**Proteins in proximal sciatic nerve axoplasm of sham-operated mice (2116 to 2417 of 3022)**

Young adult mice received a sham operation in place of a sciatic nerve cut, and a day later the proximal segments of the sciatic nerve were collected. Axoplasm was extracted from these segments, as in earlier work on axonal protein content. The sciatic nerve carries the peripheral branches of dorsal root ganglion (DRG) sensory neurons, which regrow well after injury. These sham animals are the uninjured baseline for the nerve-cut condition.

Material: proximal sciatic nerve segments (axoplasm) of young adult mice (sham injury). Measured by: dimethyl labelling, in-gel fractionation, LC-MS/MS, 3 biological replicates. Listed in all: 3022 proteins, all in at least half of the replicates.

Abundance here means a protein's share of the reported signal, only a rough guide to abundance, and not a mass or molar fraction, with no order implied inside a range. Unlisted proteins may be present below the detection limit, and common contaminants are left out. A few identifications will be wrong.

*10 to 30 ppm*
gene	description
Akt3	RAC-gamma serine/threonine-protein kinase
Aldh2	Aldehyde dehydrogenase, mitochondrial
Apba1	Amyloid-beta A4 precursor protein-binding family A member 1
Araf	Serine/threonine-protein kinase A-Raf
Arfgef1	Brefeldin A-inhibited guanine nucleotide-exchange protein 1
Arhgef1	Rho guanine nucleotide exchange factor 1
Atg12	Ubiquitin-like protein ATG12
Atp2a1	Sarcoplasmic/endoplasmic reticulum calcium ATPase 1
Atp6v0d1	V-type proton ATPase subunit d 1
Bax	Apoptosis regulator BAX
C8g	Complement component C8 gamma chain
Cadps	Calcium-dependent secretion activator 1
Cap2	Adenylyl cyclase-associated protein 2
Cdc42bpb	Serine/threonine-protein kinase MRCK beta
Chmp2b	Charged multivesicular body protein 2b
Ciao1	Probable cytosolic iron-sulfur protein assembly protein CIAO1
Clip2	CAP-Gly domain-containing linker protein 2
Cnn1	Calponin-1
Commd2	COMM domain-containing protein 2
Cops7b	COP9 signalosome complex subunit 7b
Cpne8/Cpne5	Copine-8
Crlf3	Cytokine receptor-like factor 3
Ctps1	CTP synthase 1
Ctsc	Dipeptidyl peptidase 1
Cyria	CYFIP-related Rac1 interactor A
Dip2b	Disco-interacting protein 2 homolog B
Dym	Dymeclin
Ech1	Delta(3,5)-Delta(2,4)-dienoyl-CoA isomerase, mitochondrial
Egflam	Pikachurin
ENSMUSP00000037324	
ENSMUSP00000038048	
ENSMUSP00000042283	
ENSMUSP00000081561	
ENSMUSP00000106292	
ENSMUSP00000109795	
ENSMUSP00000112137	
Etfb	Electron transfer flavoprotein subunit beta
F11r	Junctional adhesion molecule A
Fam151b	Protein FAM151B
Fbxl15	F-box/LRR-repeat protein 15
Fgl2	Fibroleukin
Gabpa	GA-binding protein alpha chain
Get4	Golgi to ER traffic protein 4 homolog
Gga3	ADP-ribosylation factor-binding protein GGA3
Gk	Glycerol kinase
Glg1	Golgi apparatus protein 1
Gng12	Guanine nucleotide-binding protein G(I)/G(S)/G(O) subunit gamma-12
Golga4	Golgin subfamily A member 4
Gpsm1	G-protein-signaling modulator 1
Gstm7	Glutathione S-transferase Mu 7
Gys1	Glycogen [starch] synthase, muscle
H2az2/H2az1	Histone H2A.V
Hcls1	Hematopoietic lineage cell-specific protein
Hnmt	Histamine N-methyltransferase
Hnrnpa3	Heterogeneous nuclear ribonucleoprotein A3
Htatsf1	17S U2 SnRNP complex component HTATSF1
Lamp2	Lysosome-associated membrane glycoprotein 2
Lancl2	LanC-like protein 2
Lipe	Hormone-sensitive lipase
Map3k4	Mitogen-activated protein kinase kinase kinase 4
Mbp	Myelin basic protein
Mink1	Misshapen-like kinase 1
Mthfr	Methylenetetrahydrofolate reductase (NADPH)
Mturn	Maturin
Myl9	Myosin regulatory light polypeptide 9
Nmral1	NmrA-like family domain-containing protein 1
Ntmt1	N-terminal Xaa-Pro-Lys N-methyltransferase 1
Pex5	Peroxisomal targeting signal 1 receptor
Pik3c3	Phosphatidylinositol 3-kinase catalytic subunit type 3
Ppil1	Peptidyl-prolyl cis-trans isomerase-like 1
Prex2	Phosphatidylinositol 3,4,5-trisphosphate-dependent Rac exchanger 2 protein
Ptpn23	Tyrosine-protein phosphatase non-receptor type 23
Rab33b/Rab33a	Ras-related protein Rab-33B
Rab4a	Ras-related protein Rab-4A
Rabgap1	Rab GTPase-activating protein 1
Rabgef1	Rab5 GDP/GTP exchange factor
Rbmxl1	RNA binding motif protein, X-linked-like-1
Rbsn	Rabenosyn-5
Rimkla	N-acetylaspartylglutamate synthase A
Rph3a	Rabphilin-3A
Rpl3	Large ribosomal subunit protein uL3
Rps15a	Small ribosomal subunit protein uS8
Rras	Ras-related protein R-Ras
Rras2	Ras-related protein R-Ras2
Scyl2	SCY1-like protein 2
Selenoo	Protein adenylyltransferase SelO, mitochondrial
Serhl	Serine hydrolase-like protein
Snrpb2	U2 small nuclear ribonucleoprotein B''
Srr	Serine racemase
Stard5	StAR-related lipid transfer protein 5
Sumo3	Small ubiquitin-related modifier 3
Sypl1	Synaptophysin-like protein 1
Szrd1	SUZ RNA-binding domain-containing
Tbc1d10b	TBC1 domain family member 10B
Thtpa	Thiamine-triphosphatase
Tmed10	Transmembrane emp24 domain-containing protein 10
Tmed2	Transmembrane emp24 domain-containing protein 2
Tpd52l2	Tumor protein D54
Tpm2	Tropomyosin beta chain
Vps28	Vacuolar protein sorting-associated protein 28 homolog
Vps45	Vacuolar protein sorting-associated protein 45
Zbtb8os	Protein archease
Zfyve21	Zinc finger FYVE domain-containing protein 21
Znf706	Zinc finger protein 706

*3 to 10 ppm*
gene or accession	protein name
Abca8b	ABC-type organic anion transporter ABCA8B
Acadm	Medium-chain specific acyl-CoA dehydrogenase, mitochondrial
Acbd6	Acyl-CoA-binding domain-containing protein 6
Actl6a	Actin-like protein 6A
Afdn	Afadin
Ak2	Adenylate kinase 2, mitochondrial
Aoc3	Amine oxidase [copper-containing] 3
Apoc1	Apolipoprotein C-I
Appl2	DCC-interacting protein 13-beta
Arfgap1	ADP-ribosylation factor GTPase-activating protein 1
Arfgef2	Brefeldin A-inhibited guanine nucleotide-exchange protein 2
Arglu1	Arginine and glutamate-rich protein 1
Arhgap44	Rho GTPase-activating protein 44
Asap2	Arf-GAP with SH3 domain, ANK repeat and PH domain-containing protein 2
Atl3	Atlastin-3
Atp5f1c	ATP synthase F(1) complex subunit gamma, mitochondrial
Atp5pd	ATP synthase peripheral stalk subunit d, mitochondrial
Atp6v1g2	V-type proton ATPase subunit G 2
Bag1	BAG family molecular chaperone regulator 1
Bdh2	Dehydrogenase/reductase SDR family member 6
Calb1	Calbindin
Casp6	Caspase-6
Ccdc22	Coiled-coil domain-containing protein 22
Ccdc6	Coiled-coil domain-containing protein 6
Ccs	Copper chaperone for superoxide dismutase
Cd163	Scavenger receptor cysteine-rich type 1 protein M130
Cd59a	CD59A glycoprotein
Chp1	Calcineurin B homologous protein 1
Ckap4	Cytoskeleton-associated protein 4
Cntfr	Ciliary neurotrophic factor receptor subunit alpha
Col5a1	Collagen alpha-1(V) chain
Cr1l	Complement component receptor 1-like protein
Crabp2	Cellular retinoic acid-binding protein 2
Crppa	D-ribitol-5-phosphate cytidylyltransferase
Csnk1a1	Casein kinase I isoform alpha
Ctnna3	Catenin alpha-3
Ctps2	CTP synthase 2
Ddx3x/D1Pas1	ATP-dependent RNA helicase DDX3X
Ddx42	ATP-dependent RNA helicase DDX42
Dek	Protein DEK
Dlst	Dihydrolipoyllysine-residue succinyltransferase component of 2-oxoglutarate dehydrogenase complex, mitochondrial
Dnajc9	DnaJ homolog subfamily C member 9
Dock1	Dedicator of cytokinesis protein 1
Eci2	Enoyl-CoA delta isomerase 2
Efemp1	EGF-containing fibulin-like extracellular matrix protein 1
Egln1	Egl nine homolog 1
Elmo2	Engulfment and cell motility protein 2
Emc8	ER membrane protein complex subunit 8
Enpep	Glutamyl aminopeptidase
ENSMUSP00000008991	
ENSMUSP00000016072	
ENSMUSP00000018966	
ENSMUSP00000020078	
ENSMUSP00000020864	
ENSMUSP00000021913	
ENSMUSP00000033096	
ENSMUSP00000035823	
ENSMUSP00000039360	
ENSMUSP00000042232	
ENSMUSP00000046766	
ENSMUSP00000061474	
ENSMUSP00000070334	
ENSMUSP00000073686	
ENSMUSP00000075233	
ENSMUSP00000094528	
ENSMUSP00000095625	
ENSMUSP00000098247	
ENSMUSP00000098521	
ENSMUSP00000099890	
ENSMUSP00000100219	
ENSMUSP00000105179	
ENSMUSP00000105922	
ENSMUSP00000109974	
ENSMUSP00000110804	
ENSMUSP00000112699	
ENSMUSP00000113371	
ENSMUSP00000114845	
ENSMUSP00000119041	
ENSMUSP00000123412	
ENSMUSP00000127193	
ENSMUSP00000134471	
ENSMUSP00000138202	
ENSMUSP00000139355	
ENSMUSP00000140596	
Epm2aip1	EPM2A-interacting protein 1
Eps8	Epidermal growth factor receptor kinase substrate 8
Fam107b	Protein FAM107B
Fam98b	Protein FAM98B
Fbxo22	F-box only protein 22
Fetub	Fetuin-B
Fmnl2	Formin-like protein 2
Ganab	Neutral alpha-glucosidase AB
Gdpgp1	GDP-D-glucose phosphorylase 1
Gng5	Guanine nucleotide-binding protein G(I)/G(S)/G(O) subunit gamma-5
Gsta3/Gsta1	Glutathione S-transferase A3
Haghl	Hydroxyacylglutathione hydrolase-like protein
Hdac6	Protein deacetylase HDAC6
Hlcs	Biotin--protein ligase
Hmbs	Porphobilinogen deaminase
Hnrnph2	Heterogeneous nuclear ribonucleoprotein H2
Hnrnpll	Heterogeneous nuclear ribonucleoprotein L-like
Hras	GTPase HRas
Hspa14	Heat shock 70 kDa protein 14
Hspa1b	Heat shock 70 kDa protein 1B
Ifi204	Interferon-activable protein 204
Ifitm3	Interferon-induced transmembrane protein 3
Igkv12-41	Immunoglobulin kappa chain variable 12-41
Iws1	Protein IWS1 homolog
Jpt1	Jupiter microtubule associated homolog 1
Krt7	Keratin, type II cytoskeletal 7
L3hypdh	Trans-L-3-hydroxyproline dehydratase
Limd1	LIM domain-containing protein 1
Loxl2	Lysyl oxidase homolog 2
Ltbp4	Latent-transforming growth factor beta-binding protein 4
Maged1	Melanoma-associated antigen D1
Metap1	Methionine aminopeptidase 1
Mettl26	Methyltransferase-like 26
Mfge8	Lactadherin
Mindy1	Ubiquitin carboxyl-terminal hydrolase MINDY-1
Mindy3	Ubiquitin carboxyl-terminal hydrolase MINDY-3
Msi2	RNA-binding protein Musashi homolog 2
Mthfsd	Methenyltetrahydrofolate synthase domain-containing protein
Mtmr6	Phosphatidylinositol-3,5-bisphosphate 3-phosphatase MTMR6
Myo5a	Unconventional myosin-Va
Ncoa7	Nuclear receptor coactivator 7
Ndrg4	Protein NDRG4
Nf1	Neurofibromin
Nme3	Nucleoside diphosphate kinase 3
Nptn	Neuroplastin
Nrp2	Neuropilin-2
Nudt4	Diphosphoinositol polyphosphate phosphohydrolase 2
Nup93	Nuclear pore complex protein Nup93
Ogdh	2-oxoglutarate dehydrogenase complex component E1
Oscp1	Protein OSCP1
Ovca2	Esterase OVCA2
Pdlim7	PDZ and LIM domain protein 7
Pdxp	Chronophin
Pglyrp1	Peptidoglycan recognition protein 1
Pitpnm1	Membrane-associated phosphatidylinositol transfer protein 1
Pkn1	Serine/threonine-protein kinase N1
Pls1	Plastin-1
Ppt1	Palmitoyl-protein thioesterase 1
Prkce	Protein kinase C epsilon type
Prkcsh	Glucosidase 2 subunit beta
Ptk2	Focal adhesion kinase 1
Q5EBG8	Uncharacterized protein C1orf50 homolog
Q9CYI0	Protein Njmu-R1
Rab3gap1	Rab3 GTPase-activating protein catalytic subunit
Rae1	mRNA export factor
Reep1	Receptor expression-enhancing protein 1
Rgs3	Regulator of G-protein signaling 3
Rnd3	Rho-related GTP-binding protein RhoE
Rnf123	E3 ubiquitin-protein ligase RNF123
Rnf214	RING finger protein 214
Rnf25	E3 ubiquitin-protein ligase RNF25
Rpl13a	Large ribosomal subunit protein uL13
Rpl36a	Large ribosomal subunit protein eL42
Rpl37a	Large ribosomal subunit protein eL43
Rprd1a	Regulation of nuclear pre-mRNA domain-containing protein 1A
Rps15	Small ribosomal subunit protein uS19
Rps27a	Ubiquitin-ribosomal protein eS31 fusion protein
Rps6ka5	Ribosomal protein S6 kinase alpha-5
Rraga/Rragb	Ras-related GTP-binding protein A
Rragc	Ras-related GTP-binding protein C
Sarm1	NAD(+) hydrolase SARM1
Sart3	Spliceosome associated factor 3, U4/U6 recycling protein
Sat2	Thialysine N-epsilon-acetyltransferase
Sdha	Succinate dehydrogenase [ubiquinone] flavoprotein subunit, mitochondrial
Sec14l2	SEC14-like protein 2
Serpinb8	Serpin B8
Sf3b4	Splicing factor 3B subunit 4
Sh3bp1	SH3 domain-binding protein 1
Sh3pxd2b	SH3 and PX domain-containing protein 2B
Skic3	Superkiller complex protein 3
Smoc2	SPARC-related modular calcium-binding protein 2
Snap47	Synaptosomal-associated protein 47
Snrpe	Small nuclear ribonucleoprotein E
Sod2	Superoxide dismutase [Mn], mitochondrial
Ssr1	Translocon-associated protein subunit alpha
Stk3	Serine/threonine-protein kinase 3
Stx4	Syntaxin-4
Sumo1	Small ubiquitin-related modifier 1
Supt5h	Transcription elongation factor SPT5
Tgfb1i1	Transforming growth factor beta-1-induced transcript 1 protein
Tgm2	Protein-glutamine gamma-glutamyltransferase 2
Thrsp	Thyroid hormone-inducible hepatic protein
Tnc	Tenascin
Trappc5	Trafficking protein particle complex subunit 5
Usp13	Ubiquitin carboxyl-terminal hydrolase 13
Usp25	Ubiquitin carboxyl-terminal hydrolase 25
Usp8	Ubiquitin carboxyl-terminal hydrolase 8
Vps37c	Vacuolar protein sorting-associated protein 37C
Wasf1	Actin-binding protein WASF1
Wdr37	WD repeat-containing protein 37
Wdr45	WD repeat domain phosphoinositide-interacting protein 4
Wipf1	WAS/WASL-interacting protein family member 1
Ybx1	Y-box-binding protein 1
Zzef1	Zinc finger ZZ-type and EF-hand domain-containing protein 1